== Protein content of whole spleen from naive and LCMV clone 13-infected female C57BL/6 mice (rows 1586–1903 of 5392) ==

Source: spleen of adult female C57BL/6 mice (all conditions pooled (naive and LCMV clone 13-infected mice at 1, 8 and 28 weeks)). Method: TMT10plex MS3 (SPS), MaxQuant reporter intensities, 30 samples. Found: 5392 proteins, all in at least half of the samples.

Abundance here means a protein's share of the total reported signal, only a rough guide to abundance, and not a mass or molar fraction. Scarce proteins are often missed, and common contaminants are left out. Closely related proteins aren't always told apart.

symbol	protein_name	amount (ppm)	found_in
Atad3a	ATPase family AAA domain-containing protein 3A	84	30/30
Psmd4	26S proteasome non-ATPase regulatory subunit 4	84	30/30
C1qbp	Complement component 1 Q subcomponent-binding protein, mitochondrial	84	30/30
Cyba	Cytochrome b-245 light chain	84	30/30
Ppp1r9b	Neurabin-2	84	30/30
Rragc	Ras-related GTP-binding protein C	84	30/30
Rbm17	Splicing factor 45	84	30/30
Gnaq	Guanine nucleotide-binding protein G(q) subunit alpha	84	30/30
Rps28	Small ribosomal subunit protein eS28	83	30/30
Eml2	Echinoderm microtubule-associated protein-like 2	83	30/30
Snrnp40	U5 small nuclear ribonucleoprotein 40 kDa protein	83	30/30
Msh2	DNA mismatch repair protein Msh2	83	30/30
Arhgap17	Rho GTPase-activating protein 17	83	30/30
Ube2k	Ubiquitin-conjugating enzyme E2 K	83	30/30
Ccdc93	Coiled-coil domain-containing protein 93	83	30/30
Pbdc1	Protein PBDC1	83	30/30
Grhpr	Glyoxylate reductase/hydroxypyruvate reductase	83	30/30
Larp7	La-related protein 7	82	30/30
Cpsf1	Cleavage and polyadenylation specificity factor subunit 1	82	30/30
Fgr	Tyrosine-protein kinase Fgr	82	30/30
Ube2o	(E3-independent) E2 ubiquitin-conjugating enzyme UBE2O	82	30/30
Hmga1	High mobility group protein HMG-I/HMG-Y	82	30/30
Usp15	Ubiquitin carboxyl-terminal hydrolase 15	82	30/30
Sec11c	Signal peptidase complex catalytic subunit SEC11C	82	30/30
Ogt	UDP-N-acetylglucosamine--peptide N-acetylglucosaminyltransferase 110 kDa subunit	82	30/30
Stat6	Signal transducer and transcription activator 6	82	30/30
Cox5b	Cytochrome c oxidase subunit 5B, mitochondrial	82	30/30
Rad23a	UV excision repair protein RAD23 homolog A	82	30/30
Slc16a1	Monocarboxylate transporter 1	82	30/30
Rgs10	Regulator of G-protein signaling 10	82	30/30
Ncbp1	Nuclear cap-binding protein subunit 1	82	30/30
Hmgn5	High mobility group nucleosome-binding domain-containing protein 5	81	30/30
Kank2	KN motif and ankyrin repeat domain-containing protein 2	81	30/30
Fkbp1a	Peptidyl-prolyl cis-trans isomerase FKBP1A	81	30/30
Smarcb1	SWI/SNF-related matrix-associated actin-dependent regulator of chromatin subfamily B member 1	81	30/30
Hip1	Huntingtin-interacting protein 1	81	30/30
Ctnnd1	Catenin delta-1	81	30/30
Adi1	Acireductone dioxygenase	81	30/30
Vcpip1	Deubiquitinating protein VCPIP1	81	30/30
Npl	N-acetylneuraminate lyase	81	30/30
Ddx18	ATP-dependent RNA helicase DDX18	80	30/30
Themis2	Protein THEMIS2	80	30/30
Tma7	Translation machinery-associated protein 7	80	30/30
Ncf4	Neutrophil cytosol factor 4	80	30/30
Ikbkb	Inhibitor of nuclear factor kappa-B kinase subunit beta	80	30/30
Atrx	Transcriptional regulator ATRX	80	30/30
Pygm	Glycogen phosphorylase, muscle form	80	30/30
Plin3	Perilipin-3	80	30/30
Ccdc186	Coiled-coil domain-containing protein 186	80	30/30
Pqbp1	Polyglutamine-binding protein 1	80	30/30
Xpo5	Exportin-5	80	30/30
Snu13	NHP2-like protein 1	79	30/30
Glrx	Glutaredoxin-1	79	30/30
Adprh	ADP-ribosylhydrolase ARH1	79	30/30
Cops5	COP9 signalosome complex subunit 5	79	30/30
Arl8b	ADP-ribosylation factor-like protein 8B	79	30/30
Tmem214	Transmembrane protein 214	79	30/30
Ppih	Peptidyl-prolyl cis-trans isomerase H	79	30/30
F2	Prothrombin	79	30/30
Hbb-y	Hemoglobin subunit epsilon-Y2	79	30/30
Acsl1	Long-chain-fatty-acid--CoA ligase 1	79	30/30
Cmbl	Carboxymethylenebutenolidase homolog	79	30/30
Cd180	CD180 antigen	79	30/30
Pgap1	GPI inositol-deacylase	79	30/30
Ighg1	Ig gamma-1 chain C region secreted form	79	30/30
Pycr2	Pyrroline-5-carboxylate reductase 2	79	30/30
Mrto4	mRNA turnover protein 4 homolog	79	30/30
Msra	Mitochondrial peptide methionine sulfoxide reductase	79	30/30
Emd	Emerin	78	30/30
Nup155	Nuclear pore complex protein Nup155	78	30/30
Ppp6r3	Serine/threonine-protein phosphatase 6 regulatory subunit 3	78	30/30
Rcn1	Reticulocalbin-1	78	30/30
Atp8a1	Phospholipid-transporting ATPase IA	78	30/30
Hp	Haptoglobin	78	30/30
Pcnp	PEST proteolytic signal-containing nuclear protein	78	30/30
Dbt	Lipoamide acyltransferase component of branched-chain alpha-keto acid dehydrogenase complex, mitochondrial	78	30/30
Acap2	Arf-GAP with coiled-coil, ANK repeat and PH domain-containing protein 2	78	30/30
Apoh	Beta-2-glycoprotein 1	78	30/30
Cbx1	Chromobox protein homolog 1	78	30/30
Klc1	Kinesin light chain 1	78	30/30
Rab21	Ras-related protein Rab-21	78	30/30
Pgp	Glycerol-3-phosphate phosphatase	78	30/30
Nipsnap2	Protein NipSnap homolog 2	78	30/30
Rad50	DNA repair protein RAD50	77	30/30
Rad21	Double-strand-break repair protein rad21 homolog	77	30/30
Serpinf2	Alpha-2-antiplasmin	77	30/30
F5	Coagulation factor V	77	30/30
Usp4	Ubiquitin carboxyl-terminal hydrolase 4	77	30/30
Raver1	Ribonucleoprotein PTB-binding 1	77	30/30
Brd4	Bromodomain-containing protein 4	77	30/30
Sympk	Symplekin	77	30/30
Ptgs1	Prostaglandin G/H synthase 1	77	30/30
Arf4	ADP-ribosylation factor 4	77	30/30
Prkca	Protein kinase C alpha type	77	30/30
Acaca	Acetyl-CoA carboxylase 1	76	30/30
Bcap29	B-cell receptor-associated protein 29	76	30/30
Herc4	Probable E3 ubiquitin-protein ligase HERC4	76	30/30
Gtf2i	General transcription factor II-I	76	30/30
Znf207	BUB3-interacting and GLEBS motif-containing protein ZNF207	76	30/30
Septin8	Septin-8	76	30/30
Tbcd	Tubulin-specific chaperone D	76	30/30
Spn	Leukosialin	76	30/30
Col6a4	Collagen alpha-4(VI) chain	76	30/30
Nln	Neurolysin, mitochondrial	76	30/30
Ubqln1	Ubiquilin-1	76	30/30
Son	Protein SON	76	30/30
Thyn1	Thymocyte nuclear protein 1	76	30/30
Ssr4	Translocon-associated protein subunit delta	76	30/30
Zc3h15	Zinc finger CCCH domain-containing protein 15	75	30/30
Nckap1	Nck-associated protein 1	75	30/30
Csrp2	Cysteine and glycine-rich protein 2	75	30/30
Gmppb	Mannose-1-phosphate guanylyltransferase catalytic subunit beta	75	30/30
Aldh7a1	Alpha-aminoadipic semialdehyde dehydrogenase	75	30/30
Pmpca	Mitochondrial-processing peptidase subunit alpha	75	30/30
Itgam	Integrin alpha-M	75	30/30
Mink1	Misshapen-like kinase 1	75	30/30
Arhgap30	Rho GTPase-activating protein 30	75	30/30
Ndufs6	NADH dehydrogenase [ubiquinone] iron-sulfur protein 6, mitochondrial	75	30/30
Pik3r4	Phosphoinositide 3-kinase regulatory subunit 4	75	30/30
Nploc4	Nuclear protein localization protein 4 homolog	75	30/30
Cyria	CYFIP-related Rac1 interactor A	75	30/30
Thoc1	THO complex subunit 1	75	30/30
Nop2	28S rRNA (cytosine-C(5))-methyltransferase	75	30/30
Itih1	Inter-alpha-trypsin inhibitor heavy chain H1	75	30/30
Mcts1	Malignant T-cell-amplified sequence 1	74	30/30
Aprt	Adenine phosphoribosyltransferase	74	30/30
Cpsf6	Cleavage and polyadenylation specificity factor subunit 6	74	30/30
Rbm12	RNA-binding protein 12	74	30/30
Atp13a1	Endoplasmic reticulum transmembrane helix translocase	74	30/30
Nat10	RNA cytidine acetyltransferase	74	30/30
Adgre5	Adhesion G protein-coupled receptor E5	74	30/30
Parp14	Protein mono-ADP-ribosyltransferase PARP14	74	30/30
Nfkb2	Nuclear factor NF-kappa-B p100 subunit	74	30/30
Dhrs4	Dehydrogenase/reductase SDR family member 4	74	30/30
Srsf7	Serine/arginine-rich splicing factor 7	74	30/30
Elmo2	Engulfment and cell motility protein 2	73	30/30
Grn	Progranulin	73	30/30
Acbd3	Golgi resident protein GCP60	73	30/30
Vbp1	Prefoldin subunit 3	73	30/30
Ptprj	Receptor-type tyrosine-protein phosphatase eta	73	30/30
Sipa1	Signal-induced proliferation-associated protein 1	73	30/30
Dctn4	Dynactin subunit 4	73	30/30
Cryl1	Lambda-crystallin homolog	73	30/30
Sin3a	Paired amphipathic helix protein Sin3a	73	30/30
Arfgef1	Brefeldin A-inhibited guanine nucleotide-exchange protein 1	73	30/30
Rfk	Riboflavin kinase	73	30/30
Was	Actin nucleation-promoting factor WAS	73	30/30
Jup	Junction plakoglobin	73	30/30
Pbrm1	Protein polybromo-1	73	30/30
Flot2	Flotillin-2	73	30/30
Sec13	Protein SEC13 homolog	73	30/30
Frg1	Protein FRG1	73	30/30
Dusp3	Dual specificity protein phosphatase 3	72	30/30
Myo1d	Unconventional myosin-Id	72	30/30
Sirpa	Tyrosine-protein phosphatase non-receptor type substrate 1	72	30/30
Poldip3	Polymerase delta-interacting protein 3	72	30/30
Eno3	Beta-enolase	72	30/30
Ipo9	Importin-9	72	30/30
Cfdp1	Craniofacial development protein 1	72	30/30
Gnl3	Guanine nucleotide-binding protein-like 3	72	30/30
Mydgf	Myeloid-derived growth factor	72	30/30
Hsdl2	Hydroxysteroid dehydrogenase-like protein 2	72	30/30
Ctrb1	Chymotrypsinogen B	72	30/30
Ctbp1	C-terminal-binding protein 1	72	30/30
Ech1	Delta(3,5)-Delta(2,4)-dienoyl-CoA isomerase, mitochondrial	72	30/30
Ube2m	NEDD8-conjugating enzyme Ubc12	72	30/30
Ddah2	Putative hydrolase DDAH2	72	30/30
Lyar	Cell growth-regulating nucleolar protein	72	30/30
Pes1	Pescadillo homolog	71	30/30
Trim25	E3 ubiquitin/ISG15 ligase TRIM25	71	30/30
Adpgk	ADP-dependent glucokinase	71	30/30
Cdc42bpb	Serine/threonine-protein kinase MRCK beta	71	30/30
Dag1	Dystroglycan 1	71	30/30
Pla2g4a	Cytosolic phospholipase A2	71	30/30
Psmd8	26S proteasome non-ATPase regulatory subunit 8	71	30/30
Prps2	Ribose-phosphate pyrophosphokinase 2	71	30/30
Arhgap15	Rho GTPase-activating protein 15	71	30/30
Prpf4	U4/U6 small nuclear ribonucleoprotein Prp4	71	30/30
Galns	N-acetylgalactosamine-6-sulfatase	71	30/30
Lpp	Lipoma-preferred partner homolog	71	30/30
Alad	Delta-aminolevulinic acid dehydratase	71	30/30
Cpa1	Carboxypeptidase A1	71	30/30
Rbm22	Pre-mRNA-splicing factor RBM22	71	30/30
Aoc3	Amine oxidase [copper-containing] 3	70	30/30
Exosc7	Exosome complex exonuclease RRP42	70	30/30
Ggt5	Glutathione hydrolase 5 proenzyme	70	30/30
Habp2	Factor VII-activating protease	70	20/30
Arhgef2	Rho guanine nucleotide exchange factor 2	70	30/30
Ndufv2	NADH dehydrogenase [ubiquinone] flavoprotein 2, mitochondrial	70	30/30
Bcam	Basal cell adhesion molecule	70	30/30
Cdc73	Parafibromin	70	30/30
Gpx4	Phospholipid hydroperoxide glutathione peroxidase GPX4	70	30/30
Acss1	Acetyl-coenzyme A synthetase 2-like, mitochondrial	70	30/30
Tmed2	Transmembrane emp24 domain-containing protein 2	70	30/30
Arpc1a	Actin-related protein 2/3 complex subunit 1A	69	30/30
Apobec3	DNA dC->dU-editing enzyme APOBEC-3	69	30/30
Ndufa12	NADH dehydrogenase [ubiquinone] 1 alpha subcomplex subunit 12	69	30/30
Gsta4	Glutathione S-transferase A4	69	30/30
Serpina6	Corticosteroid-binding globulin	69	30/30
Nup160	Nuclear pore complex protein Nup160	69	30/30
Ccdc12	Coiled-coil domain-containing protein 12	69	30/30
Svil	Supervillin	69	30/30
Mmut	Methylmalonyl-CoA mutase, mitochondrial	69	30/30
Mgll	Monoglyceride lipase	69	30/30
Creb1	Cyclic AMP-responsive element-binding protein 1	69	30/30
Exosc10	Exosome complex component 10	68	30/30
Aldh1l1	Cytosolic 10-formyltetrahydrofolate dehydrogenase	68	30/30
Dpf2	Zinc finger protein ubi-d4	68	30/30
Mia3	Transport and Golgi organization protein 1 homolog	68	30/30
Fdps	Farnesyl pyrophosphate synthase	68	30/30
Gabpa	GA-binding protein alpha chain	68	30/30
Znf512	Zinc finger protein 512	68	30/30
Pak1ip1	p21-activated protein kinase-interacting protein 1	68	30/30
Pgls	6-phosphogluconolactonase	68	30/30
Pik3ap1	Phosphoinositide 3-kinase adapter protein 1	68	30/30
Tra2b	Transformer-2 protein homolog beta	68	30/30
Fis1	Mitochondrial fission 1 protein	68	30/30
H2-Q7/H2-Q9/H2-Q8	H-2 class I histocompatibility antigen, Q7 alpha chain	68	30/30
Safb2	Scaffold attachment factor B2	68	30/30
Acap1	Arf-GAP with coiled-coil, ANK repeat and PH domain-containing protein 1	68	30/30
Cdk5rap3	CDK5 regulatory subunit-associated protein 3	68	30/30
Ube3a	Ubiquitin-protein ligase E3A	68	30/30
Aldh4a1	Delta-1-pyrroline-5-carboxylate dehydrogenase, mitochondrial	67	30/30
Dhfr	Dihydrofolate reductase	67	30/30
Cnbp	CCHC-type zinc finger nucleic acid binding protein	67	30/30
Rpl22l1	Ribosomal protein eL22-like 1	67	30/30
Gclm	Glutamate--cysteine ligase regulatory subunit	67	30/30
Kras	GTPase KRas	67	30/30
Xrcc5	X-ray repair cross-complementing protein 5	67	30/30
Filip1l	Filamin A-interacting protein 1-like	67	30/30
Ripk1	Receptor-interacting serine/threonine-protein kinase 1	67	30/30
Irf8	Interferon regulatory factor 8	67	30/30
Ap3m1	AP-3 complex subunit mu-1	67	30/30
Rprd1b	Regulation of nuclear pre-mRNA domain-containing protein 1B	67	30/30
Eif4h	Eukaryotic translation initiation factor 4H	67	30/30
Arih1	E3 ubiquitin-protein ligase ARIH1	67	30/30
Ikzf1	DNA-binding protein Ikaros	67	30/30
Hspa2	Heat shock-related 70 kDa protein 2	66	30/30
Map2k2	Dual specificity mitogen-activated protein kinase kinase 2	66	30/30
Dpp9	Dipeptidyl peptidase 9	66	30/30
Gp1ba	Platelet glycoprotein Ib alpha chain	66	30/30
Myl9	Myosin regulatory light polypeptide 9	66	30/30
Cd177	CD177 antigen	66	30/30
Synpo2	Synaptopodin-2	66	30/30
Rbm26	RNA-binding protein 26	66	30/30
Bop1	Ribosome biogenesis protein BOP1	66	30/30
Emilin1	EMILIN-1	66	30/30
Ppp1r21	Protein phosphatase 1 regulatory subunit 21	66	30/30
Parn	Poly(A)-specific ribonuclease PARN	66	30/30
Rab43	Ras-related protein Rab-43	66	30/30
Stoml2	Stomatin-like protein 2, mitochondrial	66	30/30
Rnps1	RNA-binding protein with serine-rich domain 1	66	30/30
Ppp4r3a	Serine/threonine-protein phosphatase 4 regulatory subunit 3A	66	30/30
Zc3h11a	Zinc finger CCCH domain-containing protein 11A	66	30/30
Dazap1	DAZ-associated protein 1	66	30/30
Pxn	Paxillin	66	30/30
Tbl1xr1	F-box-like/WD repeat-containing protein TBL1XR1	65	30/30
Naa50	N-alpha-acetyltransferase 50	65	30/30
Eif4e	Eukaryotic translation initiation factor 4E	65	30/30
Crk	Adapter molecule crk	65	30/30
Nup214	Nuclear pore complex protein Nup214	65	30/30
Usp47	Ubiquitin carboxyl-terminal hydrolase 47	65	30/30
Iah1	Isoamyl acetate-hydrolyzing esterase 1 homolog	65	30/30
Fgd2	FYVE, RhoGEF and PH domain-containing protein 2	65	30/30
Zzef1	Zinc finger ZZ-type and EF-hand domain-containing protein 1	65	30/30
Emc1	ER membrane protein complex subunit 1	65	30/30
Inf2	Inverted formin-2	65	30/30
Pdlim7	PDZ and LIM domain protein 7	65	30/30
Crkl	Crk-like protein	65	30/30
Lypla1	Acyl-protein thioesterase 1	65	30/30
Abcf2	ATP-binding cassette sub-family F member 2	65	30/30
Hk2	Hexokinase-2	65	30/30
Papola	Poly(A) polymerase alpha	65	30/30
Crocc	Rootletin	65	30/30
Cbr3	Carbonyl reductase [NADPH] 3	64	30/30
Appl1	DCC-interacting protein 13-alpha	64	30/30
Tial1	Nucleolysin TIAR	64	30/30
Tuba8	Tubulin alpha-8 chain	64	30/30
Ctps1	CTP synthase 1	64	30/30
Kpna4	Importin subunit alpha-3	64	30/30
Mzb1	Marginal zone B- and B1-cell-specific protein	64	30/30
Drg2	Developmentally-regulated GTP-binding protein 2	64	30/30
Cwf19l1	CWF19-like protein 1	64	30/30
S100a13	Protein S100-A13	64	30/30
Mfge8	Lactadherin	64	30/30
Drg1	Developmentally-regulated GTP-binding protein 1	64	30/30
Dynll1	Dynein light chain 1, cytoplasmic	64	30/30
Tns2	Tensin-2	64	30/30
Casp6	Caspase-6	64	30/30
Rab4b	Ras-related protein Rab-4B	64	30/30
Nipbl	Nipped-B-like protein	64	30/30
Rida	2-iminobutanoate/2-iminopropanoate deaminase	64	30/30
Exoc7	Exocyst complex component 7	64	30/30
Git2	ARF GTPase-activating protein GIT2	63	30/30
Map4k1	Mitogen-activated protein kinase kinase kinase kinase 1	63	30/30
Arhgef7	Rho guanine nucleotide exchange factor 7	63	30/30
Susd2	Sushi domain-containing protein 2	63	30/30
Cstf3	Cleavage stimulation factor subunit 3	63	30/30
Ppm1a	Protein phosphatase 1A	63	30/30
Edf1	Endothelial differentiation-related factor 1	63	30/30
Clasp1	CLIP-associating protein 1	63	30/30
Zc3hav1	Zinc finger CCCH-type antiviral protein 1	63	30/30
Eci2	Enoyl-CoA delta isomerase 2	63	30/30
Sec11a	Signal peptidase complex catalytic subunit SEC11A	63	30/30
Grpel1	GrpE protein homolog 1, mitochondrial	63	30/30
Csnk2a2	Casein kinase II subunit alpha'	63	30/30
Ccm2	Cerebral cavernous malformations protein 2 homolog	63	30/30
Nifk	MKI67 FHA domain-interacting nucleolar phosphoprotein	63	30/30
Pitpnb	Phosphatidylinositol transfer protein beta isoform	63	30/30
Celf2	CUGBP Elav-like family member 2	63	30/30
Hmgn1	Non-histone chromosomal protein HMG-14	62	30/30
Araf	Serine/threonine-protein kinase A-Raf	62	30/30
Ddi2	Protein DDI1 homolog 2	62	30/30
Mcu	Calcium uniporter protein, mitochondrial	62	30/30
Ggct	Gamma-glutamylcyclotransferase	62	30/30
Lrba	Lipopolysaccharide-responsive and beige-like anchor protein	62	30/30
Abi1	Abl interactor 1	62	30/30
Pde5a	cGMP-specific 3',5'-cyclic phosphodiesterase	62	30/30